**Probable JmjC domain-containing histone demethylation protein 2C (JMJD1C), Homo sapiens (entries 1 to 193 of 386)**

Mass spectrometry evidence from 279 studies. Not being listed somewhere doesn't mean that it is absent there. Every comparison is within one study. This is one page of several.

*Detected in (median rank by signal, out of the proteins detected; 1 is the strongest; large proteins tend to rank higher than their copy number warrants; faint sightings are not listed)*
- LM2 cells: no. 520 of 7400 (1 study)
- THP-1 macrophages (Homo sapiens with Vaccinia virus): no. 630 of 7200 (1 study)
- D283 Med cells: no. 730 of 9600 (1 study)
- OCI-Ly1 cells: no. 920 of 7900 (1 study)
- IMR-90 cells: no. 1100 of 7500 (1 study)
- embryoid bodies: no. 1100 of 7200 (1 study)
- pancreatic islets: no. 1300 of 6900 (1 study)
- MOLT-4 cells: no. 1500 of 6100 (1 study)
- embryonic stem cells: no. 1600 of 7200 (5 studies, 1400 to 4500)
- TEX cells: no. 1700 of 6800 (1 study)
- RC-K8 cells: no. 2000 of 7800 (1 study)
- colorectal tumor: no. 2300 of 10000 (1 study)
- MM6 cells: no. 1700 of 5900 (1 study)
- SCaBER cells: no. 1700 of 5400 (1 study)
- KBM-7 cells: no. 2100 of 7500 (1 study)
- OVCAR-8 cells: no. 2100 of 6600 (1 study)
- iPSC-derived retinal pigment epithelium: no. 2200 of 7600 (1 study)
- Kasumi-1 cells: no. 1800 of 4500 (3 studies, 1500 to 2800)
- induced pluripotent stem cells: no. 2300 of 7700 (13 studies, middle half 2000 to 3900)
- RKO cells: no. 2100 of 6500 (6 studies, 550 to 3000)
- fibroblasts (Homo sapiens with Human betaherpesvirus 5): no. 2300 of 6900 (1 study)
- U937 cells: no. 2000 of 5200 (2 studies, 2000 to 2100)
- A549 cells (Homo sapiens with Influenza A virus): no. 2600 of 8600 (1 study)
- K029A cells: no. 2400 of 6600 (1 study)
- JJN-3 cells: no. 2700 of 8400 (1 study)
- Panc 10.05 cells: no. 2200 of 5500 (1 study)
- iPS cells: no. 2000 of 4300 (3 studies, 1900 to 3800)
- HaCaT cells (Homo sapiens with Human alphaherpesvirus 1): no. 2500 of 6600 (1 study)
- germinal vesicle oocytes: no. 2500 of 6000 (1 study)
- foreskin fibroblasts: no. 2700 of 7200 (1 study)
- LS180 cells: no. 3400 of 11000 (1 study)
- iPSC-derived cardiomyocyte differentiation culture: no. 2200 of 4400 (1 study)
- cancer cell lines: no. 2800 of 7300 (1 study)
- Mono-Mac-6 cells: no. 2600 of 6000 (1 study)
- PEO1 cells: no. 2700 of 6300 (1 study)
- 1321N1 cells: no. 3500 of 11000 (1 study)
- OV81.2 cells: no. 2900 of 7200 (1 study)
- THP-1 cells: no. 2700 of 6100 (8 studies, middle half 1800 to 3300)
- UM-UC-3 cells: no. 2500 of 5200 (1 study)
- SW620 cells: no. 3100 of 7900 (1 study)
- NALM-6 cells: no. 3200 of 8100 (1 study)
- JeKo-1 cells: no. 2600 of 5500 (1 study)
- HT-1080 cells: no. 3300 of 8500 (2 studies, 2600 to 4000)
- renal proximal tubular epithelial cells: no. 3100 of 7500 (1 study)
- T-ALL cells: no. 3100 of 7500 (1 study)
- renal proximal tubular epithelial cells (Homo sapiens with BK polyomavirus): no. 3100 of 7500 (1 study)
- TIG-3 cells: no. 3000 of 6700 (1 study)
- H9 embryonic stem cells: no. 2500 of 4600 (1 study)
- cultured breast cell line: no. 3100 of 6900 (1 study)
- HT-29 cells: no. 3400 of 8300 (2 studies, 1200 to 5600)
- THP-1 cells (Homo sapiens with Semliki Forest virus): no. 2600 of 4900 (1 study)
- urothelial cells: no. 3300 of 7500 (1 study)
- CD34+ hematopoietic stem/progenitor cells: no. 3200 of 7000 (1 study)
- Ramos cells: no. 3100 of 6700 (2 studies, 2000 to 4200)
- urothelial cells (Homo sapiens with BK polyomavirus): no. 3400 of 7500 (1 study)
- stem cell-derived cerebral organoids: no. 2900 of 5600 (1 study)
- GP2d cells: no. 3100 of 6200 (1 study)
- K562 cells: no. 3300 of 6900 (9 studies, middle half 3000 to 4000)
- SW1990 cells: no. 3300 of 7000 (1 study)
- PC-3 cells: no. 3400 of 7500 (4 studies, 2700 to 4600)
- Huh7 cells: no. 3600 of 8500 (4 studies, 1800 to 6300)
- cerebral cortex: no. 3000 of 5600 (1 study)
- Mast97 cells: no. 3700 of 8700 (1 study)
- AsPC-1 cells: no. 3300 of 6700 (1 study)
- iPSC-derived cardiomyocytes: no. 4200 of 11000 (1 study)
- U2OS cells: no. 3500 of 7500 (8 studies, middle half 3100 to 4400)
- ovarian clear cell carcinoma cells: no. 3200 of 6100 (1 study)
- BT-549 cells: no. 3400 of 7200 (2 studies, 2800 to 4100)
- OV231 cells: no. 3400 of 7200 (1 study)
- SUM159PT cells: no. 3400 of 6800 (2 studies, 2500 to 4200)
- NLF cells: no. 2500 of 3600 (1 study)
- SEM cells: no. 3700 of 8100 (1 study)
- HCT116 cells: no. 3500 of 7400 (11 studies, middle half 3000 to 4100)
- MEL202 R625G-DEG cells: no. 3700 of 7900 (1 study)
- MOLM-13 cells: no. 3600 of 7600 (2 studies, 2600 to 4600)
- NCI-H929 cells: no. 3800 of 8500 (1 study)
- KM12L4a cells: no. 3100 of 5600 (1 study)
- HPAC cells: no. 3300 of 6100 (1 study)
- giant cell tumor of bone cells: no. 3600 of 7000 (1 study)
- SiHa cells (Homo sapiens with Human papillomavirus type 16): no. 2700 of 3900 (1 study)
- RS4;11 cells: no. 3300 of 5800 (1 study)
- BLM cells: no. 3800 of 7700 (1 study)
- Caco-2 cells: no. 3600 of 6800 (3 studies, 2700 to 4500)
- MDA-MB-468 cells: no. 4200 of 8800 (2 studies, 3800 to 4500)
- SH-SY5Y cells: no. 4200 of 8700 (7 studies, 2400 to 5600)
- Flp-In T-REx 293 cells: no. 4100 of 8300 (1 study)
- HUVEC: no. 3600 of 6500 (1 study)
- 1BR3-hTERT cells: no. 3900 of 7400 (1 study)
- BT-20 cells: no. 4000 of 8100 (1 study)
- RCC4 cells: no. 3600 of 6300 (1 study)
- T24 cells: no. 4000 of 7700 (2 studies, 2000 to 5900)
- A2780 cells: no. 3900 of 7300 (1 study)
- A549 cells (Homo sapiens with Simian adenovirus Y25 with Severe acute respiratory syndrome coronavirus 2): no. 3600 of 6400 (1 study)
- A549 cells: no. 3900 of 7400 (7 studies, 3600 to 6400)
- SK-N-BE(2) cells: no. 3400 of 5600 (1 study)
- induced neurons: no. 4100 of 7800 (2 studies, 2500 to 5800)
- hCMEC/D3 cells: no. 3500 of 5500 (2 studies, 2100 to 4900)
- MD55A3 cells: no. 4200 of 7700 (1 study)
- MAST109 cells: no. 4500 of 8700 (1 study)
- trophectoderm-like cells: no. 4500 of 8600 (1 study)
- osteosarcoma cells: no. 4100 of 7100 (1 study)
- SK-N-BE(2) cells (Homo sapiens with Human alphaherpesvirus 3): no. 3600 of 5600 (1 study)
- DKFZ-BT40 cells: no. 3700 of 5600 (1 study)
- iPSC-derived cardiac cells: no. 4000 of 6800 (1 study)
- MDA-MB-231 cells: no. 4100 of 7000 (9 studies, middle half 2600 to 4300)
- Calu-3 cells: no. 4200 of 7400 (1 study)
- HepG2 cells: no. 4500 of 8200 (7 studies, 2300 to 5700)
- bone marrow mesenchymal stem cells: no. 4200 of 7100 (1 study)
- ARPE-19 cells: no. 4500 of 8300 (1 study)
- mesangial cells: no. 4100 of 6800 (1 study)
- mesenchymal stem cells: no. 4200 of 6900 (2 studies, 3900 to 4400)
- EBC-1 cells: no. 4200 of 7100 (1 study)
- Jurkat cells: no. 4500 of 8100 (4 studies, 1000 to 5800)
- KCNR cells: no. 4700 of 8700 (1 study)
- PANC-1 cells: no. 4500 of 7800 (3 studies, 3200 to 4900)
- HL-60 cells: no. 3900 of 5900 (1 study)
- OVCAR-3 cells: no. 4700 of 8700 (2 studies, 3300 to 6100)
- pancreatic tumor: no. 4600 of 8200 (2 studies, 4000 to 5200)
- Calu-3 cells (Homo sapiens with Severe acute respiratory syndrome coronavirus 2): no. 4400 of 7400 (2 studies, 4000 to 4800)
- HFFF-TERT fibroblasts (Homo sapiens with human cytomegalovirus): no. 4400 of 7300 (1 study)
- HEK293 cells: no. 4700 of 8200 (11 studies, middle half 3600 to 5000)
- EGI-1 cells: no. 3900 of 5800 (1 study)
- fibroblasts: no. 4400 of 7300 (3 studies, 2900 to 5100)
- SK-MEL-28 cells: no. 5400 of 11000 (1 study)
- MelJuSo cells: no. 4200 of 6700 (1 study)
- HEK293T cells: no. 4100 of 6200 (5 studies, 3300 to 6000)
- DKFZ-BT66 cells: no. 3900 of 5700 (1 study)
- T47D cells: no. 4300 of 6900 (1 study)
- prostate cancer cells: no. 5100 of 9600 (1 study)
- A549-ACE2 cells: no. 4200 of 6300 (1 study)
- fibroblasts (Homo sapiens with Murine respirovirus): no. 4500 of 7300 (1 study)
- HaCaT cells: no. 4800 of 8400 (3 studies, 2600 to 6600)
- 2-cell embryo: no. 4100 of 6100 (1 study)
- hESC-derived organoids: no. 4500 of 7200 (1 study)
- A549-ACE2 cells (Homo sapiens with Severe acute respiratory syndrome coronavirus 2): no. 4200 of 6300 (1 study)
- LNCaP cells: no. 4200 of 6300 (1 study)
- blastocyst: no. 4000 of 5800 (1 study)
- hTERT RPE-1 cells: no. 4800 of 7800 (2 studies, 3900 to 5600)
- Caco-2 cells (Homo sapiens with Severe acute respiratory syndrome coronavirus 2): no. 4700 of 7400 (1 study)
- HMC3 cells: no. 4900 of 8200 (1 study)
- MV4-11 cells: no. 4800 of 7700 (2 studies, 3900 to 5700)
- osteoblasts: no. 4600 of 7100 (1 study)
- MFM223 and MDA-MB-231 cells: no. 4600 of 6900 (1 study)
- A673 cells: no. 4400 of 6300 (1 study)
- cultured cancer cells: no. 5000 of 8300 (1 study)
- GAMG cells: no. 4500 of 6600 (1 study)
- OPM-2 cells: no. 5000 of 8100 (1 study)
- VCaP cells: no. 4700 of 7100 (1 study)
- HFFF2 cells (Homo sapiens with Human betaherpesvirus 5): no. 4600 of 6800 (1 study)
- MCF-7 cells: no. 4600 of 6600 (3 studies, 2700 to 5200)
- gastric cancer cell lines: no. 4900 of 7500 (1 study)
- MIA PaCa-2 cells: no. 4700 of 7000 (3 studies, 3600 to 5300)
- SK-MEL-147 cells: no. 5100 of 8000 (1 study)
- N/TERT-1 keratinocytes: no. 4700 of 6900 (1 study)
- Merkel cell carcinoma xenograft tumor (Homo sapiens with Mus musculus): no. 5900 of 11000 (1 study)
- SU.86.86 cells: no. 5200 of 7900 (1 study)
- A-498 cells: no. 5000 of 7400 (1 study)
- LP-1 cells: no. 5300 of 8100 (1 study)
- HFFF-TERT fibroblasts (Homo sapiens with Human betaherpesvirus 5): no. 5200 of 7800 (1 study)
- LS1034 cells: no. 5200 of 7900 (1 study)
- 22Rv1 cells: no. 5100 of 7300 (1 study)
- lymphoma cell lines: no. 5800 of 9100 (1 study)
- T-REx-293 cells: no. 5700 of 8900 (1 study)
- KYSE-270 cells: no. 5500 of 8300 (1 study)
- NCI-H1975 cells: no. 5400 of 7900 (1 study)
- TT cells: no. 5500 of 8100 (1 study)
- DLD-1 cells: no. 5900 of 9300 (2 studies, 5500 to 6400)
- NCI-H2030 cells: no. 5500 of 7900 (1 study)
- SK-MEL-2 cells: no. 5600 of 8000 (1 study)
- LPS141 cells: no. 5700 of 8200 (1 study)
- lentoid bodies: no. 5900 of 8700 (1 study)
- kidney tubular epithelial cells: no. 6200 of 9200 (1 study)
- NCI-H660 cells: no. 6400 of 9500 (1 study)

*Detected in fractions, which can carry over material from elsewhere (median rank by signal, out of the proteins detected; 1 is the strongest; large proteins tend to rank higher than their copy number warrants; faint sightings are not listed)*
- fibroblasts, nucleus: no. 1100 of 6600 (1 study)
- Huh7 cells, nucleus: no. 890 of 4200 (1 study)
- fibroblasts, nucleus (Homo sapiens with Murine respirovirus): no. 1200 of 6600 (1 study)

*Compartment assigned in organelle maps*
- nucleus: U2OS cells, NCI-H1568 cells, NCI-H1975 cells, NCI-H2009 cells, NCI-H727 cells, Flp-In 293 cells, HEK293 cells
- nucleosol: HCC827 cells, MCF7 cells, NCI-H322 cells

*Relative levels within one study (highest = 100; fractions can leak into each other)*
- HCC1187 cells 100, BT-549 cells 73, HCC1954 cells 66, HCC1569 cells 62, down to MCF7 cells 48
- HCC1143 cells 100, CAL-51 cells 76, SUM149PT cells 66, HCC38 cells 60, down to HCC1419 cells 42
- induced pluripotent stem cells 100, embryoid bodies 53, foreskin fibroblasts 24
- induced pluripotent stem cells 100, RKO cells 76, HT-29 cells 48
- embryonic stem cells 100, foreskin fibroblasts 52, embryoid bodies 51
- MM1 cells 100, MM6 cells 53, MOLM-13 cells 27, Mono-Mac-6 cells 27, down to HL-60 cells 2
- SEM cells 100, KOPN-8 cells 93, NALL-1 cells 77, SUP-B15 cells 71, down to TALL-104 cells 35
- induced pluripotent stem cells 100, HUVEC 20, iPSC-derived endothelial cells 6
- U2OS cells 100, HCT116 cells 100, RPE1 cells 87, HEK293T cells 50
- BLM cells 100, SK-MEL-147 cells 49, NCI-H1975 cells 41, NCI-H2030 cells 37, down to MCF7 cells 17
- Panc 10.05 cells 100, AsPC-1 cells 56, SW1990 cells 52, PANC-1 cells 49, down to MIA PaCa-2 cells 7
- fractions of neural stem cells: nucleus 100, whole 34, cytosol 22
- T47D cells mitochondria 100, MDA-MB-231 cells mitochondria 30, MCF-12F cells mitochondria 16

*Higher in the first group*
- orthochromatic stage vs polychromatophilic stage — FACS-sorted erythroid cells from in vitro differentiation of human CD34+ hematopoietic stem and progenitor cells — 2.1× (n=4)
- COX6B1 knockout vs wild type — human HEK293 cells — 1.5× (n=3)